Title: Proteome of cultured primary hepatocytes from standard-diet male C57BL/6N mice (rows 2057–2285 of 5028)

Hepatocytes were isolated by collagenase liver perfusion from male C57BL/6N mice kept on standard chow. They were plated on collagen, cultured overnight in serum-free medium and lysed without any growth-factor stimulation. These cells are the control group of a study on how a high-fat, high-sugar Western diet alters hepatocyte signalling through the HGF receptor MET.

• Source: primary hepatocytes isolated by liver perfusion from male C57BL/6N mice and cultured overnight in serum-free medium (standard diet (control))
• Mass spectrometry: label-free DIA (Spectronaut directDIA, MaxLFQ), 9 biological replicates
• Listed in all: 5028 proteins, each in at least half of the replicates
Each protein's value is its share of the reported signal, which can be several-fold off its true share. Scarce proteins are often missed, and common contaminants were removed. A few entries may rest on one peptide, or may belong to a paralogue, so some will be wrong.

gene	description	amount (ppm)
Mcee	Methylmalonyl-CoA epimerase, mitochondrial	35
Ap3m1	AP-3 complex subunit mu-1	35
Cnpy2	Protein canopy homolog 2	35
Stx12	Syntaxin-12	35
Shpk	Sedoheptulokinase	35
Btf3l4	Transcription factor BTF3 homolog 4	35
Scamp3	Secretory carrier-associated membrane protein 3	35
Mmaa	Methylmalonic aciduria type A homolog, mitochondrial	35
Arhgap1	Rho GTPase-activating protein 1	35
Letmd1	LETM1 domain-containing protein 1	35
Prkar1a	cAMP-dependent protein kinase type I-alpha regulatory subunit	35
Flii	Protein flightless-1 homolog	35
Oxnad1	Oxidoreductase NAD-binding domain-containing protein 1	35
Nf2	Merlin	34
Wdr5	WD repeat-containing protein 5	34
Lmna	Prelamin-A/C	34
Trappc3	Trafficking protein particle complex subunit 3	34
Slirp	SRA stem-loop-interacting RNA-binding protein, mitochondrial	34
Mrpl14	Large ribosomal subunit protein uL14m	34
Atg3	Ubiquitin-like-conjugating enzyme ATG3	34
Gatd1	Glutamine amidotransferase-like class 1 domain-containing protein 1	34
Q8WUR0	Protein C19orf12 homolog	34
Serpinb9	Leukocyte elastase inhibitor	34
Scyl2	SCY1-like protein 2	34
Timm23	Mitochondrial import inner membrane translocase subunit Tim23	34
Tes	Testin	34
Ppox	Protoporphyrinogen oxidase	34
Rplp2	Large ribosomal subunit protein P2	34
Lgals3bp	Galectin-3-binding protein	34
Fth1	Ferritin heavy chain	34
Abcf2	ATP-binding cassette sub-family F member 2	34
Drg2	Developmentally-regulated GTP-binding protein 2	34
Skp1	S-phase kinase-associated protein 1	34
Hnrnpdl	Heterogeneous nuclear ribonucleoprotein D-like	34
Mrps15	Small ribosomal subunit protein uS15m	34
Luc7l2	Putative RNA-binding protein Luc7-like 2	34
Kdm1a	Lysine-specific histone demethylase 1A	34
QNG1	Queuosine 5'-phosphate N-glycosylase/hydrolase	34
Sqle	Squalene monooxygenase	34
Agmo	Alkylglycerol monooxygenase	34
Ndrg1	Protein NDRG1	34
Pip4p2	Type 2 phosphatidylinositol 4,5-bisphosphate 4-phosphatase	34
Eefsec	Selenocysteine-specific elongation factor	34
Hmbs	Porphobilinogen deaminase	33
Yme1l1	ATP-dependent zinc metalloprotease YME1L1	33
Mrpl10	Large ribosomal subunit protein uL10m	33
Sec62	Translocation protein SEC62	33
Mrpl45	Large ribosomal subunit protein mL45	33
Nudt8	Mitochondrial coenzyme A diphosphatase NUDT8	33
Ubr4	E3 ubiquitin-protein ligase UBR4	33
Denr	Density-regulated protein	33
H2-Q10	H-2 class I histocompatibility antigen, Q10 alpha chain	33
Hmgb3	High mobility group protein B3	33
Trim25	E3 ubiquitin/ISG15 ligase TRIM25	33
Dnah8	Dynein axonemal heavy chain 8	33
Tmem167a	Protein kish-A	33
Coq8b	Atypical kinase COQ8B, mitochondrial	33
Nck1	SH2/SH3 adapter protein Nck1	33
Faf1	FAS-associated factor 1	33
Cyp2d34	Cytochrome P450	33
Csnk2b	Casein kinase II subunit beta	33
Clpb	Mitochondrial disaggregase	33
Mrps30	Large ribosomal subunit protein mL65	33
Cox5a	Cytochrome c oxidase subunit 5A, mitochondrial	33
Ddx46	Probable ATP-dependent RNA helicase DDX46	33
Creld2	Protein disulfide isomerase Creld2	33
Atp6v0c	V-type proton ATPase 16 kDa proteolipid subunit c	33
Ldlr	Low-density lipoprotein receptor	33
Tmem97	Sigma intracellular receptor 2	33
Palmd	Palmdelphin	33
Uap1	UDP-N-acetylhexosamine pyrophosphorylase	33
Sirt5	NAD-dependent protein deacylase sirtuin-5, mitochondrial	33
Hnrnpl	Heterogeneous nuclear ribonucleoprotein L	33
Cmc1	COX assembly mitochondrial protein homolog	33
Pfdn2	Prefoldin subunit 2	33
Phldb2	Pleckstrin homology-like domain family B member 2	32
Alkbh5	RNA demethylase ALKBH5	32
Abhd4	(Lyso)-N-acylphosphatidylethanolamine lipase	32
Gfpt1	Glutamine--fructose-6-phosphate aminotransferase [isomerizing] 1	32
Mrpl41	Large ribosomal subunit protein mL41	32
Mrpl58	Large ribosomal subunit protein mL62	32
Capn1	Calpain-1 catalytic subunit	32
Pfkp	ATP-dependent 6-phosphofructokinase, platelet type	32
Atxn2l	Ataxin-2-like protein	32
Lamtor3	Ragulator complex protein LAMTOR3	32
Vnn1	Pantetheinase	32
Hnrnpul2	Heterogeneous nuclear ribonucleoprotein U-like protein 2	32
Fkbp1a	Peptidyl-prolyl cis-trans isomerase FKBP1A	32
Mrpl50	Large ribosomal subunit protein mL50	32
Fat1	FAT atypical cadherin 1	32
Hmox2	Heme oxygenase 2	32
Cul4a	Cullin-4A	32
Afg3l1	Mitochondrial inner membrane m-AAA protease component AFG3L1	32
Elob	Elongin-B	32
Prkaa2	5'-AMP-activated protein kinase catalytic subunit alpha-2	32
Pfkl	ATP-dependent 6-phosphofructokinase, liver type	32
Btf3	Transcription factor BTF3	32
Ppfibp2	Liprin-beta-2	32
Fgl1	Fibrinogen-like protein 1	32
Nek7	Serine/threonine-protein kinase Nek7	32
Ankfy1	Rabankyrin-5	32
Afdn	Afadin	32
Gna13	Guanine nucleotide-binding protein subunit alpha-13	32
Abi1	Abl interactor 1	32
Tra2b	Transformer-2 protein homolog beta	32
Tsfm	Elongation factor Ts, mitochondrial	32
Sf3a3	Splicing factor 3A subunit 3	32
Mpp1	55 kDa erythrocyte membrane protein	32
Ptpn11	Tyrosine-protein phosphatase non-receptor type 11	32
Tbrg4	FAST kinase domain-containing protein 4	32
Lamtor4	Ragulator complex protein LAMTOR4	32
Rigi	Antiviral innate immune response receptor RIG-I	31
Fam210b	Protein FAM210B, mitochondrial	31
Pdxk	Pyridoxal kinase	31
Eps15l1	Epidermal growth factor receptor substrate 15-like 1	31
Pex16	Peroxisomal membrane protein PEX16	31
Rbm25	RNA-binding protein 25	31
Mrps2	Small ribosomal subunit protein uS2m	31
Lmf2	Lipase maturation factor 2	31
Igbp1	Immunoglobulin-binding protein 1	31
Hspa4l	Heat shock 70 kDa protein 4L	31
Mapk14	Mitogen-activated protein kinase 14	31
Fxr1	RNA-binding protein FXR1	31
Maip1	m-AAA protease-interacting protein 1, mitochondrial	31
Ddx19a	ATP-dependent RNA helicase DDX19A	31
Xrn2	5'-3' exoribonuclease 2	31
Hexa	Beta-hexosaminidase subunit alpha	31
Myo1d	Unconventional myosin-Id	31
Aifm2	Ferroptosis suppressor protein 1	31
Esyt1	Extended synaptotagmin-1	31
Epb41l5	Band 4.1-like protein 5	31
Stau1	Double-stranded RNA-binding protein Staufen homolog 1	31
Stxbp3	Syntaxin-binding protein 3	31
Parva	Alpha-parvin	31
Pigr	Polymeric immunoglobulin receptor	31
Ccar2	Cell cycle and apoptosis regulator protein 2	31
Mrpl20	Large ribosomal subunit protein bL20m	31
Zranb2	Zinc finger Ran-binding domain-containing protein 2	31
Ptpn23	Tyrosine-protein phosphatase non-receptor type 23	31
Txn2	Thioredoxin, mitochondrial	31
Celf1	CUGBP Elav-like family member 1	31
Tcea1	Transcription elongation factor A protein 1	31
Ahsg	Alpha-2-HS-glycoprotein	31
Dhx9	ATP-dependent RNA helicase A	31
Txndc9	Thioredoxin domain-containing protein 9	31
Mapk3	Mitogen-activated protein kinase 3	31
Csnk1a1	Casein kinase I isoform alpha	31
Pcbd1	Pterin-4-alpha-carbinolamine dehydratase	31
Coa7	Cytochrome c oxidase assembly factor 7	31
Ddx21	Nucleolar RNA helicase 2	30
Mrps22	Small ribosomal subunit protein mS22	30
Mrps35	Small ribosomal subunit protein mS35	30
Znf593	Zinc finger protein 593	30
Usp9x	Ubiquitin carboxyl-terminal hydrolase 9X	30
F11r	Junctional adhesion molecule A	30
Thop1	Thimet oligopeptidase	30
Arhgef12	Rho guanine nucleotide exchange factor 12	30
Ccdc124	Coiled-coil domain-containing protein 124	30
Dek	Protein DEK	30
Sarnp	SAP domain-containing ribonucleoprotein	30
Lancl1	Glutathione S-transferase LANCL1	30
Mrpl19	Large ribosomal subunit protein bL19m	30
Taok3	Serine/threonine-protein kinase TAO3	30
Sirt3	NAD-dependent protein deacetylase sirtuin-3	30
Galk2	N-acetylgalactosamine kinase	30
Stx7	Syntaxin-7	30
Mvd	Diphosphomevalonate decarboxylase	30
Pex1	Peroxisomal ATPase PEX1	30
Camk1d	Calcium/calmodulin-dependent protein kinase type 1D	30
Prkacb	cAMP-dependent protein kinase catalytic subunit beta	30
Bccip	BRCA2 and CDKN1A-interacting protein	30
Eva1a	Protein eva-1 homolog A	30
Uba2	SUMO-activating enzyme subunit 2	30
Emc8	ER membrane protein complex subunit 8	30
Uqcc2	Ubiquinol-cytochrome c reductase complex assembly factor 2	30
Abcc3	ATP-binding cassette sub-family C member 3	30
Prcp	Lysosomal Pro-X carboxypeptidase	30
Ptdss1	Phosphatidylserine synthase 1	30
Mcfd2	Multiple coagulation factor deficiency protein 2 homolog	30
Chordc1	Cysteine and histidine-rich domain-containing protein 1	30
Cog6	Conserved oligomeric Golgi complex subunit 6	30
Vps51	Vacuolar protein sorting-associated protein 51 homolog	30
Utrn	Utrophin	30
Slc2a1	Solute carrier family 2, facilitated glucose transporter member 1	30
Krtcap2	Dolichyl-diphosphooligosaccharide--protein glycosyltransferase subunit KCP2	29
Atp6v1c1	V-type proton ATPase subunit C 1	29
Septin11	Septin-11	29
Fmc1	Protein FMC1 homolog	29
Ccs	Copper chaperone for superoxide dismutase	29
Pdlim7	PDZ and LIM domain protein 7	29
Srp19	Signal recognition particle 19 kDa protein	29
Eps15	Epidermal growth factor receptor substrate 15	29
Oxa1l	Mitochondrial inner membrane protein OXA1L	29
Cmah	Cytidine monophosphate-N-acetylneuraminic acid hydroxylase	29
Mrpl18	Large ribosomal subunit protein uL18m	29
Ubfd1	Ubiquitin domain-containing protein UBFD1	29
Mthfs	5-formyltetrahydrofolate cyclo-ligase	29
Ndufv3	NADH:ubiquinone oxidoreductase core subunit V3	29
Edc4	Enhancer of mRNA-decapping protein 4	29
Serpinb6	Serpin B6	29
Aldh16a1	Aldehyde dehydrogenase family 16 member A1	29
Prmt5	Protein arginine N-methyltransferase 5	29
Nars2	Asparaginyl-tRNA synthetase	29
Atp5mc2	ATP synthase F(0) complex subunit C2, mitochondrial	29
Abraxas2	BRISC complex subunit Abraxas 2	29
Cisd3	CDGSH iron-sulfur domain-containing protein 3, mitochondrial	29
Ldah	Lipid droplet-associated hydrolase	29
Mvk	Mevalonate kinase	29
Snx9	Sorting nexin-9	29
Mta2	Metastasis-associated protein MTA2	29
Ano10	Anoctamin-10	29
Rps27	Small ribosomal subunit protein eS27	29
Dnajb12	DnaJ homolog subfamily B member 12	29
Mrpl27	Large ribosomal subunit protein bL27m	29
Magoh	Protein mago nashi homolog	29
Osbpl9	Oxysterol-binding protein-related protein 9	29
Pex11g	Peroxisomal membrane protein 11C	29
Erc1	ELKS/Rab6-interacting/CAST family member 1	29
Lin7a	Protein lin-7 homolog A	29
Amdhd2	N-acetylglucosamine-6-phosphate deacetylase	28
Ccdc93	Coiled-coil domain-containing protein 93	28
Plscr1l1	Phospholipid scramblase	28
Snu13	NHP2-like protein 1	28
Sh3bgrl	Adapter Sh3bgrl	28
Mtco1	Cytochrome c oxidase subunit 1	28
Derl2	Derlin-2	28
Mpi	Mannose-6-phosphate isomerase	28
Ddx39a	ATP-dependent RNA helicase DDX39A	28
Iba57	Iron-sulfur cluster assembly factor IBA57, mitochondrial	28